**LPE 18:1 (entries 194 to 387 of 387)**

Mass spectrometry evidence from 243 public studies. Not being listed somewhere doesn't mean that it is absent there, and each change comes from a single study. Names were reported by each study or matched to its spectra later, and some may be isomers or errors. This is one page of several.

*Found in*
  U2OS cells (Homo sapiens): 1 study
  MCF-7 cells (Homo sapiens): 1 study
  T-47D cells (Homo sapiens): 1 study
  MIA PaCa-2 cells (Homo sapiens): 1 study
  frontal cortex (Homo sapiens): 1 study
  temporal cortex (Brodmann area 38) (Homo sapiens): 1 study
  RCC4 cells (Homo sapiens): 1 study
  dorsolateral prefrontal cortex (Homo sapiens): 1 study
  glioblastoma stem cells (Homo sapiens): 1 study
  liver (Macaca fascicularis): 1 study
  hepatic portal vein serum (Macaca fascicularis): 1 study
  blood serum (Macaca fascicularis): 1 study
  brain (Mesocricetus auratus): 1 study
  C2C12 cells (Mus musculus): 1 study
  adrenal gland (Mus musculus): 1 study
  brown adipose tissue (Mus musculus): 1 study
  eye (Mus musculus): 1 study
  small intestine (Mus musculus): 1 study
  testis (Mus musculus): 1 study
  white adipose tissue (Mus musculus): 1 study
  embryonic fibroblasts (Mus musculus): 1 study
  hindbrain (Mus musculus): 1 study
  gastric corpus (Mus musculus): 1 study
  dorsal root ganglion (Mus musculus): 1 study
  cecal contents (Mus musculus with Clostridioides difficile): 1 study
  epididymal adipose tissue (Mus musculus): 1 study
  cecum (Mus musculus with Bacteroides thetaiotaomicron): 1 study
  blood (Mus musculus): 1 study
  bone marrow-derived macrophages (Mus musculus): 1 study
  intestinal organoids (Mus musculus): 1 study
  blood plasma (Mus musculus with Plasmodium chabaudi): 1 study
  entorhinal cortex (Mus musculus): 1 study
  primary visual cortex (Mus musculus): 1 study
  cecum (Mus musculus with Escherichia coli): 1 study
  large intestine contents (Mus musculus): 1 study
  large intestine contents (Mus musculus with Eggerthella lenta): 1 study
  small intestine contents (Mus musculus with Eggerthella lenta): 1 study
  cultured kidney cells (Mus musculus): 1 study
  colon contents (Mus musculus): 1 study
  lung (Mus musculus with Mycobacterium tuberculosis): 1 study
  adipose tissue (Mus musculus): 1 study
  colon mucosa (Mus musculus): 1 study
  inguinal adipose tissue (Mus musculus): 1 study
  perigonadal adipose tissue (Mus musculus): 1 study
  KPC cells (Mus musculus): 1 study
  tumor allograft (Mus musculus): 1 study
  stomach contents (Mus musculus): 1 study
  proximal small intestine contents (Mus musculus): 1 study
  mid small intestine contents (Mus musculus): 1 study
  distal small intestine contents (Mus musculus): 1 study
  colon (Mus musculus): 1 study
  heart ventricle (Mus musculus): 1 study
  liver tumor (Mus musculus): 1 study
  mPDAC1 cells (Mus musculus): 1 study
  pancreatic tumor cancer cells (Mus musculus): 1 study
  pancreatic cancer cells (Mus musculus): 1 study
  gastrocnemius muscle (Mus musculus): 1 study
  CD4+ T cells (Mus musculus): 1 study
  red blood cells (Mus musculus): 1 study
  portal vein plasma (Mus musculus): 1 study
  spleen (Myotis lucifugus): 1 study
  spleen (Myotis lucifugus with Pseudogymnoascus destructans): 1 study
  white adipose tissue (Myotis lucifugus): 1 study
  gill (Palaemon serratus): 1 study
  hepatopancreas (Palaemon serratus): 1 study
  nervous gland (Palaemon serratus): 1 study
  gonad (Palaemon serratus): 1 study
  brain (Rattus norvegicus): 1 study
  supraspinatus muscle (Rattus norvegicus): 1 study
  distal colon (Rattus norvegicus): 1 study
  intestinal neoplasm (Rattus norvegicus): 1 study
  blood serum (Rattus norvegicus): 1 study
  cortex (Rattus norvegicus): 1 study
  gastrocnemius muscle (Rattus norvegicus): 1 study
  skeletal muscle (vastus lateralis) (Rattus norvegicus): 1 study
  heart (Rattus norvegicus): 1 study
  kidney (Rattus norvegicus): 1 study
  adrenal gland (Rattus norvegicus): 1 study
  spleen (Rattus norvegicus): 1 study
  ovary (Rattus norvegicus): 1 study
  lung (Rattus norvegicus): 1 study
  small intestine (Rattus norvegicus): 1 study
  liver (Rattus norvegicus): 1 study
  brown adipose tissue (Rattus norvegicus): 1 study
  white adipose tissue (Rattus norvegicus): 1 study
  vena cava (Rattus norvegicus): 1 study
  cultured cells (Veillonella parvula): 1 study
  optic chiasm (Xenopus laevis): 1 study
  optic tectum (Xenopus laevis): 1 study
  endosperm (Zea mays): 1 study
  dental plaque (microbial community with Homo sapiens): 1 study
  small intestine lumen (microbial community with Homo sapiens): 1 study
  stool (microbial community with Homo sapiens): 1 study

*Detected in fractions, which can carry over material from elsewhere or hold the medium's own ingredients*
  frontal cortex, extracellular vesicles (Homo sapiens): 2 studies
  egg, polar extract (Apis mellifera): 1 study
  egg, lipid extract (Apis mellifera): 1 study
  corpus luteum, lipid droplets (Bos taurus): 1 study
  cultured cells, ethyl acetate extract of culture broth (Escherichia coli): 1 study
  breast milk, fat fraction (Homo sapiens): 1 study
  breast milk, skim fraction (Homo sapiens): 1 study
  skeletal muscle, mitochondria (Homo sapiens): 1 study
  gastric corpus, isolated glands (Mus musculus): 1 study
  heart, mitochondria (Mus musculus): 1 study
  skeletal muscle, mitochondria (Mus musculus): 1 study
  gastrocnemius muscle, mitochondria (Rattus norvegicus): 1 study
  kidney cortex, mitochondria (Rattus norvegicus): 1 study

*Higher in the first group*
  human A375 melanoma cells | ranolazine vs no ranolazine, in vemurafenib-resistant cells | 1.6x (n=4)
  adipose tissue of wild-caught male Mozambique tilapia from Loskop Dam | pansteatitis vs healthy, in males | 2.4x (n=9)
  tricuspid aortic valve tissue from female patients with fibro-calcific aortic valve disease | calcific vs mildly diseased section | 2.4x (n=6)
  blood plasma of healthy adult volunteers | vegan diet vs omnivore diet, day 5 | 1.8x (n=9)
  blood plasma of rats fed a high-fat diet | after meal vs before meal, high-fat diet | 1.5x (n=10)
  EDTA plasma of adults with moderate to severe ARDS | Day 2 vs Day 0 after enrollment | 1.7x (n=130)
  serum of adult people | Crohn disease vs non-IBD controls | 1.7x (n=20)
  bone marrow-derived macrophages from male C57BL/6J mice | TLR2 ligand (48 h) vs untreated | 2.4x (n=4)
  bone marrow-derived macrophages from male C57BL/6J mice | TLR4 ligand (48 h) vs untreated | 1.8x (n=4)
  bone marrow-derived macrophages from male C57BL/6J mice | TLR7 ligand (48 h) vs untreated | 2.6x (n=4)
  bone marrow-derived macrophages from male C57BL/6J mice | TLR9 ligand (48 h) vs untreated | 3.2x (n=4); this study has 2 more such comparisons
  bone marrow-derived macrophages differentiated in culture from C57BL/6J mice | TLR7 ligand (24 h) vs untreated | 1.6x (n=4)
  bone marrow-derived macrophages differentiated in culture from C57BL/6J mice | TLR2 ligand (48 h) vs untreated | 1.9x (n=4)
  bone marrow-derived macrophages differentiated in culture from C57BL/6J mice | TLR7 ligand (48 h) vs untreated | 2.1x (n=4)
  bone marrow-derived macrophages differentiated in culture from C57BL/6J mice | TLR9 ligand (48 h) vs untreated | 2x (n=4)
  bone marrow-derived macrophages from C57BL/6J mice | TLR2 ligand (48 h) vs untreated, wild type | 2x (n=4)
  bone marrow-derived macrophages from C57BL/6J mice | TLR2 ligand (48 h) vs untreated, TRIF knockout | 2x (n=4)
  bone marrow-derived macrophages from C57BL/6J mice | TLR3 ligand (48 h) vs untreated, TRIF knockout | 2.1x (n=4)
  bone marrow-derived macrophages from C57BL/6J mice | TLR4 ligand (48 h) vs untreated, TRIF knockout | 1.8x (n=3)
  bone marrow-derived macrophages from C57BL/6J mice | TLR2 ligand (48 h) vs untreated | 2.1x (n=4)
  bone marrow-derived macrophages from C57BL/6J mice | TLR7 ligand (48 h) vs untreated | 1.6x (n=4)
  bone marrow-derived macrophages from C57BL/6J mice, wild-type | TLR4 ligand vs untreated | 1.6x (n=4)
  bone marrow-derived macrophages from C57BL/6J mice, IFNAR knockout | interferon-gamma vs untreated, in IFNAR knockout cells | 1.6x (n=4)
  bone marrow-derived macrophages from C57BL/6J mice, IFNAR knockout | TLR4 ligand vs untreated, in IFNAR knockout cells | 1.7x (n=4)
  bone marrow-derived macrophages from C57BL/6J mice, IFNAR knockout | TLR4 ligand plus interferon-gamma vs untreated, in IFNAR knockout cells | 1.6x (n=4)
  activated OT-I CD8+ T cells from mice expanded in culture | phosphoethanolamine (1 day) vs control medium | 5x (n=5)
  activated OT-I CD8+ T cells from mice expanded in culture | phosphoethanolamine (3 days) vs control medium | 3.7x (n=5)
  activated OT-I CD8+ T cells from mice expanded in culture | phosphoethanolamine (5 days) vs control medium | 4.4x (n=5)
  cecal contents of C57BL/6J mice | high-fat diet (placebo water) vs chow diet | 5.9x (n=3)
  cecal content of cefoperazone-treated adult C57BL/6 mice | 30 h after C. difficile challenge vs before challenge | 4.3x (n=7)
  colon of female mice | high-fat diet vs low-fat diet, in wild type | 1.8x (n=8)
  luminal contents of the colon of C57BL/6 mice | amoxicillin vs vehicle | 2x (n=5)
  Veillonella parvula cells grown anaerobically in SK medium | lactate plus nitrate vs nitrate alone | 1.7x (n=3)
  distal colon of rats | tumor vs no tumor, without fish oil | 5.7x (n=3)
  stool of healthy adult volunteers | vegan diet vs omnivore diet | 2x (n=8)
  feces of female C57BL/6J mice bearing subcutaneous tumors | grain-based chow vs low-fiber purified diet, both with anti-PD-1 | 1.7x (n=6)
  ventricles of 26-week-old female mice | alkylglycerol diet vs standard chow, in dilated cardiomyopathy | 1.9x (n=7)
  liver of female humanized PPARa mice | PFOA vs vehicle | 2.1x (n=6)
  liver of male humanized PPARa mice | PFOA vs vehicle | 3.4x (n=5)
  liver of weanling male mice born to dams fed chow or Western-style diet | maternal Western-style diet vs maternal chow diet | 3.6x (n=3)
  liver of Ldlr-/- mice | trans-fatty-acid vs cis-fatty-acid high-fat diet | 2x (n=10)
  mother bulbs of field-grown Corydalis yanhusuo | maturity period vs expansion period | 1.8x (n=3)
  KrasG12D; Trp53-null mouse pancreatic ductal adenocarcinoma cells (mPDAC1) cultured in RPMI-1640 | lipid-depleted vs lipid-replete serum, in RPMI | 2.7x (n=3)
  KrasG12D; Trp53-null mouse pancreatic ductal adenocarcinoma cells (mPDAC1) cultured in TIFM | lipid-depleted vs lipid-replete serum, in TIFM | 4x (n=3)
  KrasG12D; Trp53-null mouse pancreatic ductal adenocarcinoma cells (mPDAC1) cultured in TIFM supplemented with 1.149 mM arginine | lipid-depleted vs lipid-replete serum, in TIFM + arginine | 4.1x (n=3)
  roots of African bermudagrass line AB33 (moderately tolerant) grown in sand in a greenhouse | sting nematode inoculation vs uninoculated | 1.8x (n=7)
  postmortem superior parietal white matter of human brain | FTD with GRN mutation vs controls | 2x (n=6)
  human T-47D breast cancer cells | palbociclib (200 nM, 7 days) vs DMSO | 1.6x (n=4)

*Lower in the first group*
  human A375 melanoma cells | vemurafenib-resistant vs parental | 1.7x (n=4)
  maternal blood plasma from pregnant women | delivery vs first trimester | 1.6x (n=56)
  blood plasma of adult intensive care unit patients | septic shock with gram-negative bloodstream infection vs ICU controls | 1.8x (n=21)
  blood plasma of B16F10 melanoma-bearing C57BL/6 mice | SCD inhibitor CAY10566 vs vehicle, both on low oleic acid diet | 1.9x (n=6)
  blood plasma of B16F10 melanoma-bearing C57BL/6 mice | low vs high oleic acid diet, both with vehicle | 1.8x (n=6)
  blood plasma of rats fed a high-fat diet vs blood plasma of rats fed a low-fat control diet | high-fat diet vs low-fat control diet, before meal | 1.6x (n=10)
  blood plasma of 26-week-old female mice | alkylglycerol diet vs standard chow, in dilated cardiomyopathy | 1.6x (n=7)
  blood plasma of 26-week-old female mice | alkylglycerol diet vs standard chow, in non-transgenic mice | 1.5x (n=11)
  blood plasma of 26-week-old male mice | alkylglycerol diet vs standard chow, in dilated cardiomyopathy | 2x (n=8)
  human blood plasma | pancreatic cancer vs healthy | 2.1x (n=104)
  serum of adult male C57BL/6J mice | ozone vs air exposure, both on normal drinking water | 2.2x (n=8)
  serum of adult mice | TgLC vs TgL mice after tamoxifen, both fasted | 1.6x (n=4)
  serum of adult humans with gallstone disease vs serum of adult humans | gallstone disease with Liver-Gallbladder Damp-Heat syndrome vs healthy | 2.4x (n=28)
  bone marrow-derived macrophages from male C57BL/6J mice | acetylated LDL preload vs untreated | 2.6x (n=4)
  bone marrow-derived macrophages differentiated in culture from C57BL/6J mice | TLR3 ligand (24 h) vs untreated | 2.1x (n=4)
  bone marrow-derived macrophages differentiated in culture from C57BL/6J mice | TLR4 ligand (24 h) vs untreated | 1.6x (n=4)
  bone marrow-derived macrophages differentiated in culture from C57BL/6J mice | TLR3 ligand (48 h) vs untreated | 2.6x (n=4)
  bone marrow-derived macrophages from C57BL/6J mice | TLR3 ligand (48 h) vs untreated, wild type | 1.9x (n=3)
  bone marrow-derived macrophages from C57BL/6J mice | TLR3 ligand (48 h) vs untreated | 1.7x (n=4)
  bone marrow-derived macrophages from C57BL/6J mice, wild-type | TLR3 ligand vs untreated | 1.8x (n=4)
  activated splenic CD8+ T cells from mice, cultured 24 h with anti-CD3, anti-CD28 and IL-2 | Pgd knockout vs Pgd flox/flox control | 1.9x (n=3)
  cecal contents of male 129S6 mice fed a high-fat diet vs cecal contents of male C57BL/6J mice fed a high-fat diet | 129S6 vs C57BL/6J | 2.1x (n=6)
  cocoon shells of the silkworm Bombyx mori | historical vs contemporary cocoons | 13x (n=25)
  Bacteroides thetaiotaomicron VPI-5482 cultures grown in minimal medium with lactose | spt deletion vs wild type | 6.7x (n=3)
  cultured bloodstream-form Trypanosoma brucei brucei strain 427 cells | MMV688279 (0.5 µM, 5 h) vs DMSO | 2.5x (n=4)
  cultured bloodstream-form Trypanosoma brucei brucei strain 427 cells | MMV689028 (0.5 µM, 5 h) vs DMSO | 1.6x (n=4)
  cultured bloodstream-form Trypanosoma brucei brucei strain 427 cells | MMV689029 (0.5 µM, 5 h) vs DMSO | 1.7x (n=4)
  Cryptococcus neoformans H99 cells grown in liquid culture | 20 mM phosphate vs low phosphate, both iron-replete, 6 h | 1.9x (n=4)
  Cryptococcus neoformans H99 cells grown in liquid culture | 20 mM phosphate vs low phosphate, both low-iron, 6 h | 2.7x (n=4)
  luminal contents of the distal small intestine of C57BL/6 mice | amoxicillin vs vehicle | 3.6x (n=6)
  feces of adult male C57BL/6 mice | Altered Schaedler flora colonization vs germ-free | 2.3x (n=6)
  feces of adult male C57BL/6 mice | specific pathogen free microbiota vs germ-free | 4.1x (n=6)
  hearts of adult male C57BL/6J mice | cardiomyocyte-specific Pla2g6 knockout vs wild type, both after transverse aortic constriction | 2.5x (n=5)
  whole 7-day-old zebrafish larvae | ndufs2-/- vs wild type | 7.3x (n=3)
  liver of TgL and TgLC transgenic mice injected with tamoxifen | TgLC (tamoxifen-induced LIF) vs TgL control, both fasted | 1.8x (n=8)
  human MCF-7 breast cancer cells | giredestrant (14 days) vs DMSO | 1.7x (n=4)
  right ventricular free wall of adult male rats | monocrotaline with vehicle vs control | 1.7x (n=10)
  sciatic nerve of mice | db/db diabetic vs db/m control | 1.8x (n=10)
  spinal cord of Plp1-iCKO-Myrf mice | Cre-positive (Myrf loss) vs Cre-negative, 12 weeks after tamoxifen | 1.7x (n=5)
  spinal cord of Plp1-iCKO-Myrf mice | Cre-positive (Myrf loss) vs Cre-negative, 18 weeks after tamoxifen | 1.7x (n=8)